unc-101 (AP-1 complex subunit mu-1-I), Caenorhabditis elegans

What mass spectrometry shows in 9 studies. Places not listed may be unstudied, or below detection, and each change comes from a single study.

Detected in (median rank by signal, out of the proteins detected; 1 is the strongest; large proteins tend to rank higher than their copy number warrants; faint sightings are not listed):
  embryo	rank 1100 of 1900 (1 study)
  young adult	rank 2400 of 5400 (1 study)
  whole body	rank 3000 of 5200 (5 studies, 2400 to 3500)
  whole organism	rank 3100 of 5300 (1 study)
  L4 larva	rank 3500 of 6000 (1 study)

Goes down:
  added Sip1 vs no added chaperone, in insoluble fraction of lysate from non-synchronized hsp-17 deletion Caenorhabditis elegans heated at 37 °C: 1.6× (n=4)